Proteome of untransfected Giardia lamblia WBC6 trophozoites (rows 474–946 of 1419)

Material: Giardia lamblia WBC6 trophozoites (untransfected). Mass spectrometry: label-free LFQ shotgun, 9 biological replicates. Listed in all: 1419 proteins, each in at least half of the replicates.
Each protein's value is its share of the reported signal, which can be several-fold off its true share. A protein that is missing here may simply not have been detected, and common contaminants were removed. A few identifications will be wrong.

rank	symbol	description	abundance (ppm)	detected_in
474	GL50803_17165,		190	9/9
475	GL50803_14434,		190	9/9
476	GL50803_32999,		190	9/9
477	GL50803_11311,		190	9/9
478	GL50803_112885,		190	9/9
479	GL50803_15054,		190	9/9
480	GL50803_23492,		190	9/9
481	GL50803_9008,		190	9/9
482	GL50803_14628,		190	9/9
483	GL50803_6939,		190	9/9
484	GL50803_91354,		190	9/9
485	GL50803_137612,		190	9/9
486	GL50803_114246,		190	9/9
487	GL50803_8682,		180	9/9
488	GL50803_8560,		180	9/9
489	GL50803_96460,		180	9/9
490	GL50803_137733,		180	9/9
491	GL50803_93551,		180	9/9
492	GL50803_112557,		180	9/9
493	GL50803_9196,		180	9/9
494	GL50803_16760,		180	9/9
495	GL50803_32419,		180	9/9
496	GL50803_16924,		180	9/9
497	GL50803_10577,		180	9/9
498	GL50803_4266,		180	9/9
499	GL50803_33279,		180	9/9
500	GL50803_8903,		180	9/9
501	GL50803_15090,		180	9/9
502	GL50803_15446,		180	9/9
503	GL50803_137695,		180	9/9
504	GL50803_8854,		170	9/9
505	GL50803_14584,		170	9/9
506	GL50803_7953	ATPase ASNA1 homolog	170	9/9
507	GL50803_17243,		170	9/9
508	GL50803_91348,		170	9/9
509	GL50803_26199,		170	9/9
510	GL50803_10370,		170	9/9
511	GL50803_7414,		170	9/9
512	GL50803_103373,		170	9/9
513	GL50803_100906,		170	9/9
514	GL50803_16596,		170	9/9
515	GL50803_9825,		170	9/9
516	GL50803_17565,		170	9/9
517	GL50803_7351,		170	9/9
518	GL50803_10969,		170	9/9
519	GL50803_7323,		170	9/9
520	GL50803_5359,		170	9/9
521	GL50803_11720,		160	9/9
522	GL50803_11129,		160	9/9
523	GL50803_104866,		160	9/9
524	GL50803_14135,		160	9/9
525	GL50803_11740,		160	9/9
526	GL50803_1995,		160	9/9
527	GL50803_89315,		160	9/9
528	GL50803_2053,		160	9/9
529	GL50803_13651,		160	9/9
530	GL50803_8329,		160	9/9
531	GL50803_9276,		160	9/9
532	GL50803_87058,		160	9/9
533	GL50803_3256,		160	9/9
534	GL50803_4627,		160	9/9
535	GL50803_16443,		150	9/9
536	GL50803_10881,		150	9/9
537	GL50803_137606,		150	9/9
538	GL50803_115052,		150	9/9
539	GL50803_16298,		150	9/9
540	GL50803_14404,		150	9/9
541	GL50803_17558,		150	9/9
542	GL50803_8360,		150	9/9
543	GL50803_17579,		150	9/9
544	GL50803_9803,		150	9/9
545	GL50803_86815,		150	9/9
546	GL50803_3978,		150	9/9
547	GL50803_16636,		150	9/9
548	GL50803_10858,		150	9/9
549	GL50803_9421,		150	9/9
550	GL50803_15148,		150	9/9
551	GL50803_13273,		150	9/9
552	GL50803_17190,		150	9/9
553	GL50803_16404,		150	9/9
554	GL50803_14469,		150	9/9
555	GL50803_12162,		140	9/9
556	GL50803_15099,		140	9/9
557	GL50803_40496,		140	9/9
558	GL50803_3934,		140	9/9
559	GL50803_24662,		140	9/9
560	GL50803_33218,		140	9/9
561	GL50803_4507,		140	9/9
562	GL50803_16567,		140	9/9
563	GL50803_16891,		140	9/9
564	GL50803_16311,		140	9/9
565	GL50803_86934,		140	9/9
566	GL50803_7537,		140	9/9
567	GL50803_16180,		140	9/9
568	GL50803_13922,		140	9/9
569	GL50803_0017105	Intraflagellar transport protein 172	140	9/9
570	GL50803_16817,		140	9/9
571	GL50803_91643,		130	9/9
572	GL50803_112112,		130	9/9
573	GL50803_8444,		130	9/9
574	GL50803_11342,		130	9/9
575	GL50803_8250,		130	9/9
576	GL50803_8426,		130	9/9
577	GL50803_18470,		130	9/9
578	GL50803_14606,		130	9/9
579	GL50803_13127,		130	9/9
580	GL50803_2970,		130	9/9
581	GL50803_101339,		130	9/9
582	GL50803_34684,		130	9/9
583	GL50803_17388,		130	8/9
584	GL50803_100955,		130	9/9
585	GL50803_113284,		120	9/9
586	GL50803_14800,		120	9/9
587	GL50803_115239,		120	9/9
588	GL50803_33685,		120	9/9
589	GL50803_221693,		120	9/9
590	GL50803_14963,		120	9/9
591	GL50803_7309,		120	9/9
592	GL50803_16721,		120	9/9
593	GL50803_14971,		120	9/9
594	GL50803_6744,		120	9/9
595	GL50803_5659,		120	9/9
596	GL50803_14759,		120	9/9
597	GL50803_4463,		110	9/9
598	GL50803_17000,		110	9/9
599	GL50803_40067,		110	9/9
600	GL50803_112518,		110	9/9
601	GL50803_21411,		110	9/9
602	GL50803_15035,		110	9/9
603	GL50803_33689,		110	9/9
604	GL50803_24122,		110	9/9
605	GL50803_16716,		110	9/9
606	GL50803_137698,		110	9/9
607	GL50803_21201,		110	9/9
608	GL50803_4383,		110	9/9
609	GL50803_15514,		110	9/9
610	GL50803_7522,		110	9/9
611	GL50803_8377,		110	9/9
612	GL50803_114462,		110	9/9
613	GL50803_4026,		110	9/9
614	GL50803_14895,		110	9/9
615	GL50803_10608,		110	9/9
616	GL50803_17096,		110	9/9
617	GL50803_22204,		110	9/9
618	GL50803_2661,		110	9/9
619	GL50803_14460,		110	9/9
620	GL50803_5489,		110	9/9
621	GL50803_15871,		110	9/9
622	GL50803_7007,		110	9/9
623	GL50803_7593,		110	9/9
624	GL50803_9270,		110	9/9
625	GL50803_2622,		110	9/9
626	GL50803_10538,		110	9/9
627	GL50803_104031,		110	9/9
628	GL50803_5744,		110	9/9
629	GL50803_15213,		110	9/9
630	GL50803_13943,		110	9/9
631	GL50803_20195,		100	9/9
632	GL50803_4059,		100	9/9
633	GL50803_16795,		100	9/9
634	GL50803_16595,		100	9/9
635	GL50803_16312,		100	9/9
636	GL50803_22291,		100	9/9
637	GL50803_17393,		100	9/9
638	GL50803_5180,		100	9/9
639	GL50803_6896,		100	9/9
640	GL50803_15495,		100	9/9
641	GL50803_34093,		100	9/9
642	GL50803_16731,		100	9/9
643	GL50803_2825,		100	9/9
644	GL50803_6304,		100	9/9
645	GL50803_17313,		100	9/9
646	GL50803_14481,		100	9/9
647	GL50803_10423,		100	9/9
648	GL50803_11540,		99	9/9
649	GL50803_21750,		99	9/9
650	GL50803_137617,		97	9/9
651	GL50803_113987,		97	9/9
652	GL50803_14874,		96	9/9
653	GL50803_6372,		96	9/9
654	GL50803_16279,		96	9/9
655	GL50803_5772,		95	9/9
656	GL50803_12949,		95	9/9
657	GL50803_12223,		95	9/9
658	GL50803_16996,		95	9/9
659	GL50803_103437,		95	9/9
660	GL50803_2483,		94	9/9
661	GL50803_113554,		93	9/9
662	GL50803_10778,		93	9/9
663	GL50803_33166,		93	9/9
664	GL50803_94582,		93	9/9
665	GL50803_9493,		93	9/9
666	GL50803_13372,		93	9/9
667	GL50803_2198,		92	9/9
668	GL50803_88369,		92	9/9
669	GL50803_8405,		92	9/9
670	GL50803_137603,		92	9/9
671	GL50803_11884,		91	9/9
672	GL50803_8367,		91	9/9
673	GL50803_29147,		91	9/9
674	GL50803_28699,		91	9/9
675	GL50803_17106,		91	9/9
676	GL50803_7422,		90	9/9
677	GL50803_29796,		90	9/9
678	GL50803_13904,		90	9/9
679	GL50803_3595,		90	9/9
680	GL50803_35428,		90	9/9
681	GL50803_8727,		88	9/9
682	GL50803_8799,		87	6/9
683	GL50803_6920,		86	9/9
684	GL50803_3209,		86	9/9
685	GL50803_4692,		86	9/9
686	GL50803_14704,		85	9/9
687	GL50803_112207,		85	9/9
688	GL50803_10038,		85	9/9
689	GL50803_3582,		85	9/9
690	GL50803_87926,		85	9/9
691	GL50803_11364,		84	9/9
692	GL50803_4039,		84	9/9
693	GL50803_5603,		84	9/9
694	GL50803_14519,		84	9/9
695	GL50803_4912,		84	9/9
696	GL50803_4767,		84	9/9
697	GL50803_8460,		83	9/9
698	GL50803_86444,		82	9/9
699	GL50803_4259,		82	9/9
700	GL50803_32312,		82	9/9
701	GL50803_7207,		81	9/9
702	GL50803_112870,		81	9/9
703	GL50803_7242,		80	9/9
704	GL50803_15455,		80	9/9
705	GL50803_14225,		80	9/9
706	GL50803_101326,		80	9/9
707	GL50803_27614,		79	9/9
708	GL50803_15270,		79	9/9
709	GL50803_40521,		79	9/9
710	GL50803_8037,		79	9/9
711	GL50803_8163,		79	9/9
712	GL50803_91398,		78	9/9
713	GL50803_21331,		78	9/9
714	GL50803_8049,		78	9/9
715	GL50803_13269,		78	9/9
716	GL50803_6120,		77	9/9
717	GL50803_10708,		77	9/9
718	GL50803_11953,		77	9/9
719	GL50803_16468,		76	9/9
720	GL50803_137752,		76	9/9
721	GL50803_8559,		76	9/9
722	GL50803_8587,		76	9/9
723	GL50803_27266,		75	9/9
724	GL50803_6081,		75	9/9
725	GL50803_15847,		75	9/9
726	GL50803_9899,		75	9/9
727	GL50803_90710,		74	9/9
728	GL50803_10341,		74	9/9
729	GL50803_3313,		73	9/9
730	GL50803_16220,		73	9/9
731	GL50803_16034,		73	9/9
732	GL50803_16478,		73	9/9
733	GL50803_24194,		73	9/9
734	GL50803_5890,		73	9/9
735	GL50803_16779,		72	9/9
736	GL50803_16380,		72	9/9
737	GL50803_10609,		72	9/9
738	GL50803_14787,		72	9/9
739	GL50803_137684,		72	9/9
740	GL50803_16067,		71	9/9
741	GL50803_12224,		71	9/9
742	GL50803_3570,		71	9/9
743	GL50803_16543,		71	9/9
744	GL50803_7760,		71	9/9
745	GL50803_8038,		71	9/9
746	GL50803_2933,		70	9/9
747	GL50803_42357,		69	9/9
748	GL50803_11772,		68	9/9
749	GL50803_11755,		68	9/9
750	GL50803_86468,		68	9/9
751	GL50803_94658,		68	9/9
752	GL50803_15549,		68	9/9
753	GL50803_9148,		68	9/9
754	GL50803_9593,		67	9/9
755	GL50803_135886,		67	9/9
756	GL50803_14392,		67	9/9
757	GL50803_17627,		67	9/9
758	GL50803_86683,		67	9/9
759	GL50803_17566,		67	9/9
760	GL50803_10527,		66	9/9
761	GL50803_14748,		66	9/9
762	GL50803_10324,		66	9/9
763	GL50803_17430,		66	9/9
764	GL50803_114815,		65	9/9
765	GL50803_86761,		65	9/9
766	GL50803_2012,		65	9/9
767	GL50803_4590,		65	9/9
768	GL50803_16678,		65	9/9
769	GL50803_9503,		65	9/9
770	GL50803_11105,		65	9/9
771	GL50803_15124,		65	9/9
772	GL50803_16267,		64	9/9
773	GL50803_17161,		64	9/9
774	GL50803_14299	Translation initiation inhibitor	63	9/9
775	GL50803_3746,		63	9/9
776	GL50803_13756,		62	9/9
777	GL50803_102034,		62	9/9
778	GL50803_11867,		62	9/9
779	GL50803_15546,		62	9/9
780	GL50803_16916,		62	9/9
781	GL50803_13000,		62	9/9
782	GL50803_6564,		62	9/9
783	GL50803_22385,		62	9/9
784	GL50803_6617,		61	9/9
785	GL50803_3896,		61	9/9
786	GL50803_8172,		61	9/9
787	GL50803_24009,		61	9/9
788	GL50803_11640,		61	9/9
789	GL50803_114626,		60	9/9
790	GL50803_11287,		60	9/9
791	GL50803_15483,		60	9/9
792	GL50803_6680,		60	9/9
793	GL50803_8770,		60	9/9
794	GL50803_16926,		60	9/9
795	GL50803_9045,		59	9/9
796	GL50803_16227,		59	9/9
797	GL50803_15324,		59	9/9
798	GL50803_8074,		58	9/9
799	GL50803_7715,		58	9/9
800	GL50803_5615,		58	9/9
801	GL50803_11599,		58	6/9
802	GL50803_14475,		58	9/9
803	GL50803_17483,		58	9/9
804	GL50803_94542,		58	9/9
805	GL50803_6709,		57	9/9
806	GL50803_10856,		57	9/9
807	GL50803_15460,		57	9/9
808	GL50803_93548,		57	9/9
809	GL50803_10013,		57	9/9
810	GL50803_112932,		57	9/9
811	GL50803_115338,		56	9/9
812	GL50803_15196,		56	9/9
813	GL50803_16811,		56	9/9
814	GL50803_3977,		56	9/9
815	GL50803_16521,		56	9/9
816	GL50803_8189,		56	9/9
817	GL50803_11554,		56	9/9
818	GL50803_90434,		56	9/9
819	GL50803_8856,		56	9/9
820	GL50803_14983,		56	9/9
821	GL50803_5012,		55	9/9
822	GL50803_16477,		55	9/9
823	GL50803_7259,		55	9/9
824	GL50803_11034,		54	9/9
825	GL50803_11684,		54	9/9
826	GL50803_11713,		54	9/9
827	GL50803_16160,		54	9/9
828	GL50803_8687,		54	9/9
829	GL50803_9894,		54	9/9
830	EB1	End-binding protein 1	53	9/9
831	GL50803_4149,		53	9/9
832	GL50803_16272,		53	9/9
833	GL50803_3409,		53	9/9
834	GL50803_13825,		53	9/9
835	GL50803_7188,		53	9/9
836	GL50803_10843,		53	9/9
837	GL50803_10868,		52	9/9
838	GL50803_29252,		52	9/9
839	GL50803_16068,		52	9/9
840	GL50803_14856,		52	9/9
841	GL50803_95787,		51	9/9
842	GL50803_4236,		51	9/9
843	GL50803_13133,		51	9/9
844	GL50803_14661,		50	7/9
845	GL50803_2013,		50	9/9
846	GL50803_15823,		50	8/9
847	GL50803_0015428	Intraflagellar transport protein 81	50	9/9
848	GL50803_17164,		50	9/9
849	GL50803_35487,		50	7/9
850	GL50803_6344,		50	9/9
851	GL50803_137740,		49	9/9
852	GL50803_10422,		49	9/9
853	GL50803_10232,		49	9/9
854	GL50803_92223,		49	9/9
855	GL50803_9376,		49	9/9
856	GL50803_9296,		49	9/9
857	GL50803_13616,		49	9/9
858	GL50803_8423,		49	9/9
859	GL50803_14200,		48	9/9
860	GL50803_3678,		48	9/9
861	GL50803_14872,		48	9/9
862	GL50803_33660,		48	9/9
863	GL50803_13215,		47	9/9
864	GL50803_16328,		47	9/9
865	GL50803_24979,		47	9/9
866	GL50803_96732,		47	9/9
867	GL50803_13981,		47	9/9
868	GL50803_114498,		46	9/9
869	GL50803_24947,		46	9/9
870	GL50803_15538,		46	9/9
871	GL50803_12999,		46	9/9
872	GL50803_27059,		46	9/9
873	GL50803_13360,		46	9/9
874	GL50803_12063,		45	9/9
875	GL50803_17109,		45	9/9
876	GL50803_5768,		45	9/9
877	GL50803_12218,		45	9/9
878	GL50803_16435,		44	9/9
879	GL50803_16906,		44	8/9
880	GL50803_16612,		44	9/9
881	GL50803_113723,		44	9/9
882	GL50803_90402,		44	9/9
883	GL50803_3417,		43	9/9
884	GL50803_114937,		43	9/9
885	GL50803_9824,		43	9/9
886	GL50803_17501,		43	9/9
887	GL50803_92246,		43	9/9
888	GL50803_137712,		43	9/9
889	GL50803_4946,		43	9/9
890	GL50803_4204,		43	9/9
891	GL50803_16200,		42	9/9
892	GL50803_24451,		42	9/9
893	GL50803_112693,		42	9/9
894	GL50803_0017223	Intraflagellar transport protein 80	42	9/9
895	GL50803_11604,		42	8/9
896	GL50803_10219,		42	9/9
897	GL50803_17110,		42	9/9
898	GL50803_93002,		42	9/9
899	GL50803_8745,		41	9/9
900	GL50803_14972,		41	7/9
901	GL50803_16013,		41	9/9
902	GL50803_15574,		41	9/9
903	GL50803_8627,		41	9/9
904	GL50803_10299,		41	9/9
905	GL50803_87677,		41	9/9
906	GL50803_17375,		41	9/9
907	GL50803_13930,		41	9/9
908	GL50803_94440,		41	9/9
909	GL50803_3414,		41	9/9
910	GL50803_11246,		40	9/9
911	GL50803_9058,		40	9/9
912	GL50803_11436,		40	9/9
913	GL50803_14850,		40	9/9
914	GL50803_2338,		39	9/9
915	GL50803_13528,		39	9/9
916	GL50803_27520,		39	9/9
917	GL50803_24485,		39	9/9
918	GL50803_24372,		39	9/9
919	GL50803_15310,		38	9/9
920	GL50803_102023,		38	9/9
921	GL50803_17069,		38	9/9
922	GL50803_16544,		38	9/9
923	GL50803_7875,		38	9/9
924	GL50803_17550,		38	8/9
925	GL50803_8842,		38	9/9
926	GL50803_4365,		38	9/9
927	GL50803_17451,		37	9/9
928	GL50803_3007,		37	9/9
929	GL50803_3531,		37	8/9
930	GL50803_88735,		37	9/9
931	GL50803_16915,		37	9/9
932	GL50803_89347,		37	9/9
933	GL50803_3994,		37	9/9
934	GL50803_16993,		37	9/9
935	GL50803_114497,		37	9/9
936	GL50803_17119,		37	9/9
937	GL50803_14967,		37	9/9
938	GL50803_15334,		37	9/9
939	GL50803_9916,		37	8/9
940	GL50803_112208,		36	9/9
941	GL50803_15535,		36	9/9
942	GL50803_16390,		36	9/9
943	GL50803_3032,		36	9/9
944	GL50803_14934,		36	9/9
945	GL50803_12105,		36	9/9
946	GL50803_16602,		36	9/9